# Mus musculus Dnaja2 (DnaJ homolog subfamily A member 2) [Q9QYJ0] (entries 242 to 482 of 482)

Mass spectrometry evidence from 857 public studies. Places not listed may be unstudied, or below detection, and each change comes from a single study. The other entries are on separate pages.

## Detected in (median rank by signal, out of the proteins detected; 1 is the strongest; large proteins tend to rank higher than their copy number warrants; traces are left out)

inhibitory forebrain neurons: #990 of 3800 (1 study)
type II pneumocytes: #650 of 1600 (1 study)
tibialis anterior muscle: #700 of 1900 (4 studies, 410 to 1100)
activated CD4+ T cells: #1100 of 4600 (2 studies)
flexor digitorum brevis muscle: #660 of 1700 (1 study)
glomerular endothelial cells: #1000 of 4000 (1 study)
lung tumor: #1200 of 5000 (2 studies, 1100 to 1300)
Hoxb8-derived macrophages: #1200 of 5100 (2 studies, 1100 to 1300)
granulosa cells: #940 of 3200 (1 study)
adipose tissue: #1400 of 6500 (1 study)
cecal submucosal edema: #770 of 2100 (1 study)
hepatocytes: #1200 of 5300 (4 studies, 500 to 1800)
spinal cord stem cell cultures: #1200 of 4900 (1 study)
alveolar type 2 cells: #1000 of 3700 (1 study)
heart infarct border zone: #920 of 2900 (1 study)
sperm: #1100 of 4200 (3 studies, 940 to 1300)
peritoneal exudate cells: #1200 of 4700 (1 study)
cortex: #870 of 2500 (3 studies, 680 to 1000)
prostate: #960 of 3100 (2 studies, 860 to 1100)
aortic root: #860 of 2400 (1 study)
spinal cord macrophages: #1600 of 8400 (1 study)
muscle-tendon junction: #1000 of 3400 (1 study)
back skin: #1000 of 3600 (1 study)
alveolar macrophages: #1100 of 4000 (1 study)
skin: #920 of 2600 (4 studies, 680 to 1200)
liver endothelial cells: #1200 of 4100 (1 study)
peripheral nerve: #980 of 2900 (1 study)
cortical projection neurons: #690 of 1400 (1 study)
brain endothelial cells: #1200 of 4300 (5 studies, 770 to 1600)
osteoclasts: #1100 of 3400 (1 study)
brown adipose tissue: #1200 of 4500 (10 studies, middle half 1100 to 1500)
peritoneal macrophages: #1500 of 6800 (1 study)
immortalized macrophages: #1100 of 3400 (2 studies, 850 to 1300)
GT1-7 cells: #1100 of 3700 (1 study)
hepatoma cells: #1700 of 8600 (1 study)
kidney tubules: #1500 of 6100 (2 studies, 1100 to 1900)
brainstem: #1300 of 5000 (2 studies, 1300 to 1400)
lens fiber cells: #920 of 2300 (1 study)
midbrain: #1400 of 5100 (1 study)
nucleus pulposus: #1300 of 4300 (1 study)
bone marrow monocytes: #1200 of 4100 (1 study)
glomeruli: #1900 of 9700 (1 study)
splenic red pulp macrophages: #1600 of 6400 (1 study)
medial prefrontal cortex: #1000 of 2400 (1 study)
aorta: #1300 of 4000 (4 studies, 730 to 1600)
dentate gyrus: #1300 of 3800 (2 studies, 890 to 1600)
spinal cord: #1200 of 3300 (5 studies, 700 to 1300)
primary hepatocytes: #1400 of 4900 (2 studies, 1300 to 1600)
trachea: #740 of 1300 (1 study)
forepaw: #1200 of 3500 (1 study)
3T3-L1 adipocytes: #1100 of 3000 (1 study)
rod photoreceptors: #680 of 1100 (1 study)
circle of Willis: #1300 of 4000 (1 study)
liver-recruited macrophages: #1400 of 4600 (1 study)
cortical thymic epithelial cells: #1200 of 2900 (1 study)
hippocampal slice culture: #920 of 1800 (1 study)
cochlea: #840 of 1500 (1 study)
medial forebrain bundle: #850 of 1500 (1 study)
MH22a cells: #1800 of 6300 (1 study)
bone marrow-derived macrophages (Mus musculus with Mycobacterium avium): #1000 of 2100 (1 study)
ventral mesencephalon: #860 of 1500 (1 study)
lung neutrophils: #1400 of 4000 (2 studies, 1100 to 1800)
bone marrow neutrophils: #1400 of 4000 (3 studies, 1000 to 1600)
lung tumor-derived cells: #960 of 1800 (1 study)
EpH4 cells: #960 of 1800 (1 study)
cortical GFP-negative cells: #1400 of 3900 (2 studies, 960 to 1900)
MIN6 cells: #1700 of 5600 (2 studies, 730 to 2700)
caudate putamen: #870 of 1500 (1 study)
blood myeloid cells: #1800 of 6000 (1 study)
tail tendon: #1100 of 2300 (1 study)
forebrain: #1600 of 4700 (2 studies, 860 to 2300)
dorsal root ganglion macrophages: #1000 of 1900 (1 study)
cardiac endothelial cells: #1100 of 2100 (1 study)
tendon: #1300 of 3000 (2 studies, 1000 to 1600)
urine: #1100 of 2000 (1 study)
blood plasma: #1200 of 2400 (1 study)
induced regulatory T cells: #1500 of 3800 (1 study)
TtT/GF cells: #1100 of 2000 (1 study)
peritoneal mast cells: #1700 of 4700 (1 study)
synovial fluid: #1100 of 2000 (1 study)
colonic mucus: #990 of 1500 (1 study)
kidney cortex: #1100 of 1700 (2 studies, 1000 to 1100)
suprachiasmatic nucleus: #1000 of 1500 (1 study)
nucleus accumbens: #1100 of 1700 (4 studies, 800 to 1600)
monocytic MDSCs: #1200 of 1900 (1 study)
superior mesenteric artery: #1300 of 2400 (1 study)
astrocytes: #2400 of 6800 (2 studies, 990 to 3800)
kidney (Mus musculus with Mouse kidney parvovirus): #1400 of 2100 (1 study)
bone marrow-derived dendritic cells (Mus musculus with Murine coronavirus): #1500 of 2600 (1 study)
bone marrow-derived dendritic cells: #1700 of 2900 (2 studies, 1600 to 1700)
cerebrospinal fluid: #1800 of 2800 (1 study)
rectus femoris muscle: #1800 of 2700 (1 study)

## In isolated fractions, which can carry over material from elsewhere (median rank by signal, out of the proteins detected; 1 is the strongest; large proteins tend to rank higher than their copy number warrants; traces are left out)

B16-F1 cells, extracellular vesicles: #51 of 1500 (1 study)
B16-F10 cells, extracellular vesicles: #86 of 1400 (2 studies, 44 to 130)
B16-F1R2 cells, extracellular vesicles: #98 of 1500 (1 study)
RAW264.7 cells, exosomes: #78 of 790 (1 study)
T-cell blasts, exosomes: #160 of 3100 (1 study)
C2C12 cells, cytoplasm: #250 of 6900 (1 study)
E0771 LM2 cells, plasma membrane: #250 of 3300 (1 study)
heart left ventricle, soluble fraction: #280 of 3800 (1 study)
blood plasma, extracellular vesicles: #180 of 1500 (1 study)
dermal microvascular endothelial cells, extracellular vesicles: #280 of 3300 (1 study)
small intestinal epithelial cells, cytosol: #350 of 4900 (1 study)
brain, pericentric heterochromatin: #290 of 2800 (1 study)
67NR cells, extracellular vesicles: #120 of 510 (1 study)
stem cells, chromatin: #400 of 4300 (1 study)
mesothelial cells, cytosol: #400 of 4200 (1 study)
Melan-A cells, extracellular vesicles: #180 of 830 (1 study)
C2C12 cells, nucleus: #490 of 5800 (1 study)
heart, membranes: #450 of 4900 (1 study)
prostate dorsolateral lobe, extracellular matrix: #230 of 1200 (1 study)
brain, synaptic vesicles: #380 of 3100 (1 study)
embryonic stem cells, nucleus: #440 of 4200 (3 studies, 410 to 930)
spinal cord, insoluble fraction: #420 of 3800 (1 study)
hippocampus, cytosol: #610 of 7800 (1 study)
liver, pericentric heterochromatin: #320 of 2100 (1 study)
cerebral cortex, cytosol: #640 of 8200 (1 study)
epiblast stem cells, chromatin: #450 of 4000 (1 study)
cortical neuron neurites, neurites: #480 of 4500 (1 study)
brain, nucleus: #420 of 3100 (1 study)
K7M2 cells, extracellular vesicles: #200 of 700 (1 study)
cortical neuron soma, soma: #580 of 5800 (1 study)
hepatic stellate cells, cytosol: #430 of 3100 (1 study)
T-cell blasts, T-cell immunological synaptosomes: #480 of 3300 (1 study)
striatum, synaptosomes: #780 of 7800 (1 study)
small intestinal epithelial cells, membranes: #720 of 6400 (1 study)
embryonic fibroblasts, chromatin gradient fraction 4: #400 of 1900 (1 study)
MH-S cells, extracellular vesicles: #600 of 4300 (1 study)
skeletal muscle, insoluble fraction: #390 of 1800 (1 study)
liver, nucleus: #490 of 2800 (1 study)
brain, synaptoneurosomes: #610 of 4300 (1 study)
embryonic stem cells, chromatin: #580 of 3900 (4 studies, 500 to 670)
embryonic stem cells, mitotic chromosomes: #520 of 3100 (1 study)
early differentiated embryonic stem cells, chromatin: #620 of 4200 (1 study)
pluripotent stem cells, chromatin: #720 of 5600 (1 study)
hippocampus, synaptic membranes: #530 of 2900 (1 study)
hippocampus, synaptosomes: #700 of 4900 (4 studies, 510 to 970)
cultured cancer cell lines, extracellular vesicles: #380 of 1400 (1 study)
cerebral cortex, synaptoneurosomes: #760 of 5500 (2 studies, 620 to 900)
mesothelial cells, membranes: #800 of 6000 (1 study)
heart, decellularized extracellular matrix: #540 of 2600 (1 study)
primary hepatocytes, culture medium: #570 of 2900 (1 study)
B16-F10 cells, protein aggregates: #400 of 1400 (1 study)
bone marrow, cytoplasm: #930 of 7300 (1 study)
retina photoreceptor segments, photoreceptor segments: #600 of 3000 (1 study)
gonadal white adipocytes, culture medium: #910 of 6900 (1 study)
gastrocnemius muscle, soluble fraction: #730 of 4300 (1 study)
embryonic fibroblasts, membranes: #680 of 3700 (1 study)
synaptosomes: #620 of 3000 (1 study)
prefrontal cortex, synaptic membranes: #630 of 3100 (1 study)
pachytene/diplotene/diakinesis spermatocytes, chromatin: #520 of 2000 (1 study)
cerebral cortex, synaptosomes: #920 of 6400 (2 studies, 780 to 1100)
retina outer nuclear layer, outer nuclear layer: #650 of 3200 (1 study)
bone marrow neutrophils, neutrophil extracellular traps: #790 of 4600 (1 study)
brain endothelial cells, extracellular vesicles: #830 of 4900 (1 study)
embryonic stem cells, cytosol: #680 of 3300 (1 study)
frontal cortex, synaptosomes: #650 of 3000 (1 study)
bone marrow-derived dendritic cells, phagosomes: #570 of 2300 (1 study)
lung, soluble fraction: #550 of 1900 (1 study)
astrocytes, culture medium: #750 of 3400 (1 study)
cerebellum, synaptic membranes: #710 of 3000 (1 study)
embryonic fibroblasts, cytoplasm: #580 of 2000 (1 study)
J774 macrophages, light membranes: #730 of 3100 (1 study)
brain, mitochondria: #690 of 2700 (2 studies, 630 to 750)
lung, extracellular vesicles: #800 of 3600 (1 study)
SCLC cells, extracellular vesicles: #640 of 2300 (1 study)
striatum, synaptic membranes: #740 of 3000 (1 study)
embryonic stem cells, nuclear extract: #840 of 3800 (1 study)
inferior colliculus, synaptosome-enriched P2 fraction: #940 of 4700 (1 study)
liver, extracellular matrix: #730 of 2800 (1 study)
neocortex, 80S ribosomes: #660 of 2200 (1 study)
cancer-associated fibroblasts, culture medium: #820 of 3400 (1 study)
bone marrow neutrophils, neutrophil extracellular traps (Mus musculus with SFTS virus): #910 of 4200 (1 study)
brain, membranes: #910 of 4100 (2 studies, 890 to 930)
brain and spinal cord, myelin: #950 of 4400 (1 study)
bone marrow, membranes: #1400 of 8500 (1 study)
liver, nuclear extract: #1200 of 6500 (1 study)
kidney, nuclear extract: #1300 of 7200 (1 study)
liver, post-nuclear supernatant: #930 of 3800 (1 study)
brown adipose tissue, mitochondria: #1000 of 4300 (1 study)
hepatic stellate cells, membranes: #990 of 3900 (1 study)
brain microvessels, microvascular fragments: #1600 of 9100 (1 study)
lung, nuclear extract: #1500 of 7400 (1 study)
liver, cytoplasm: #1700 of 6600 (1 study)

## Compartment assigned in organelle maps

cytosol (UniProt gives membrane): RAW264.7 cells

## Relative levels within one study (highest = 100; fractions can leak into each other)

heart 100, spleen 29, cerebellum 28, telencephalon 25, down to skeletal muscle 17
thymus 100, spleen 76, lung 37, kidney 16
late 2-cell embryo 100, 4-cell embryo 99, morula 99, MII oocytes 94, down to blastocyst 49
small intestine 100, heart 99, skeletal muscle 90, liver 84, down to spleen 29
fractions of neural stem cells: cytosol 100, whole 63, nucleus 24
fractions of 4T1 cells: small extracellular vesicles 100, 2800 g pellet 53, large extracellular vesicles 50, blebbisomes 28, down to motile vesicles 14

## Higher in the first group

LPS + IL-4 stimulation vs naive — primary B cells from mouse lymph nodes, activated in culture — 1.8-fold (n=3)
anti-CD40 + IL-4 (40 h) vs naive — B cells purified from lymph nodes of adult C57BL/6 mice — 1.6-fold (n=3)
anti-IgM + IL-4 (40 h) vs naive — B cells purified from lymph nodes of adult C57BL/6 mice — 1.6-fold (n=3)
Igf2 GGCT motif deletion vs wild type — C2C12 mouse myoblast cell lysates — 3.6-fold
DSS colitis day 10 vs healthy — decellularized extracellular matrix of colon from mice — 1.9-fold (n=5)
DSS colitis day 38 vs healthy — decellularized extracellular matrix of colon from mice — 1.8-fold (n=5)
day 3 vs day 0 of reprogramming, CYLD-deficient — mouse embryonic fibroblasts and early iPSC colonies during reprogramming with Yamanaka factors — 1.8-fold (n=3)
72 h vs 0 h — mouse embryonic stem cell-derived gastruloids — 1.5-fold (n=3)
heterozygous Chchd10 mutant knock-in vs wild type — heart tissue of mice — 1.4-fold (n=4)
hepatocyte-specific Atg7 knockout vs control — cytoplasmic fraction of livers from 3-month-old C57BL/6 mice — 1.7-fold
poly(I:C) (10 µg/ml, 24 h) vs untrained — macrophages differentiated in culture from mouse Hoxb8 progenitors with M-CSF — 1.5-fold (n=4)
Ndufs4 knockout vs non-targeting control — allograft tumors of mouse melanoma cells grown in C57BL/6 mice — 1.8-fold (n=4)
postnatal day 5 vs day 2 — oocytes isolated from mouse ovaries — 1.8-fold (n=6)
24 h 2D culture of primary hepatocytes vs whole liver — primary hepatocytes isolated from liver of adult male C57BL/6NTac mice and 2D-cultured vs liver of adult male C57BL/6NTac mice — 1.6-fold (n=8)
Ube2h conditional knockout vs wild type — sorted blood reticulocytes of mice — 1.3-fold (n=3)

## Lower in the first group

blastocyst vs full-grown oocyte — blastocysts from C57BL/6J female x PWK/PhJ male mice, cultured in vitro from 8-cell embryos vs full-grown oocytes of C57BL/6J female mice — 2.9-fold (n=2)
wild-type C. rodentium-attached cells (6 dpi) vs uninfected — EpCAM+ colonic epithelial cells sorted from distal colon of C57BL/6 mice — 1.4-fold (n=3)
CRM12 C. rodentium-attached cells (6 dpi) vs uninfected — EpCAM+ colonic epithelial cells sorted from distal colon of C57BL/6 mice — 1.3-fold (n=3)
ZNG1 mutant vs wild type, both with Beng50 — cultured mouse cells with mutant ZNG1 vs cultured mouse cells with wild-type ZNG1 — 1.9-fold (n=4)
mTOR inhibitor (48 h) vs untreated — mouse E14 embryonic stem cells — 1.7-fold (n=3)
RAPIDASH eluate vs sucrose cushion pellet — ribosome-associated proteins enriched by RAPIDASH from mouse E14 embryonic stem cells vs ribosome-containing sucrose cushion pellet from mouse E14 embryonic stem cells — 1.5-fold (n=3)
APP NL-G-F knock-in vs wild type, 12 months old — CD11b-positive microglia isolated from cerebrum of mice — 1.5-fold (n=3)
4F mini-oocytes (day 21) vs in vivo fully grown oocytes — oocyte-like cells (mini-oocytes) induced in culture from mouse embryonic stem cells vs fully grown oocytes collected from ovaries of mice — 2.8-fold (n=3)
8F mini-oocytes (day 21) vs in vivo fully grown oocytes — oocyte-like cells (mini-oocytes) induced in culture from mouse embryonic stem cells vs fully grown oocytes collected from ovaries of mice — 2.5-fold (n=3)
old vs young — back skin of mice — 1.8-fold (n=4)

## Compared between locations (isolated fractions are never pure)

MoVes vs small EVs — extracellular vesicles from mouse 4T1 breast cancer cells — 6.1-fold lower (n=3)
MoVes vs large EVs — extracellular vesicles from mouse 4T1 breast cancer cells — 4-fold lower (n=3)
brain capillary fraction vs whole brain lysate — Mus musculus — 1.7-fold lower (n=4)
GFP-positive interneurons vs GFP-negative cells, both sham — Mus musculus — 2.8-fold higher (n=6)
kidney vs brain — Mus musculus — 1.5-fold lower (n=2)
kidney vs liver, ZT7 — Mus musculus nuclear extract — 1.5-fold lower (n=3)
left atrium vs left ventricle — heart tissue of mice — 1.5-fold lower (n=3)
lung vs kidney — Mus musculus — 1.9-fold higher (n=3)
lung vs liver, ZT7 — Mus musculus nuclear extract — 1.8-fold lower (n=3)
nucleus vs whole cell input — mouse neural stem cells — 2.5-fold lower (n=4)
nucleus vs cytosol — mouse neural stem cells — 3.9-fold lower (n=4)
TIS vs parental cell lysate — Mus musculus T-cell blasts — 1.7-fold higher (n=3)
exosomes vs parental cell lysate — Mus musculus T-cell blasts — 9.9-fold higher (n=3)
TIS vs parental cell lysate — Mus musculus T-cell blasts — 3.3-fold higher (n=3)
exosomes vs parental cell lysate — Mus musculus T-cell blasts — 3.2-fold higher (n=3)

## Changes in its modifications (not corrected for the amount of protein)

S394 phosphorylation (Q9QYJ0): insulin (100 nM, 10 min) vs no insulin, in control cells — mouse 3T3-L1 adipocytes differentiated in culture — 1.8-fold higher (n=6)
S394 phosphorylation (Q9QYJ0): antimycin A vs untreated, both insulin-stimulated — mouse 3T3-L1 adipocytes differentiated in culture — 2.2-fold lower (n=4)
S394 phosphorylation (Q9QYJ0): dexamethasone vs untreated, both unstimulated — mouse 3T3-L1 adipocytes differentiated in culture — 2.4-fold higher (n=4)
S394 phosphorylation (Q9QYJ0): TNF vs untreated, both unstimulated — mouse 3T3-L1 adipocytes differentiated in culture — 2.1-fold higher (n=4)
S395 phosphorylation (Q9QYJ0): dexamethasone vs untreated, both unstimulated — mouse 3T3-L1 adipocytes differentiated in culture — 3.6-fold higher (n=4)
S395 phosphorylation (Q9QYJ0): TNF vs untreated, both unstimulated — mouse 3T3-L1 adipocytes differentiated in culture — 3.1-fold higher (n=4)
S78 phosphorylation (Q9QYJ0): BCNU and auranofin (2 h) vs untreated, both without insulin — 3T3-L1 adipocytes differentiated in culture from fibroblasts — 3.5-fold higher (n=4)
Y391 phosphorylation (Q9QYJ0): antimycin A vs untreated, both insulin-stimulated — mouse 3T3-L1 adipocytes differentiated in culture — 2.1-fold lower (n=4)
Y391 phosphorylation (Q9QYJ0): dexamethasone vs untreated, both unstimulated — mouse 3T3-L1 adipocytes differentiated in culture — 1.9-fold higher (n=4)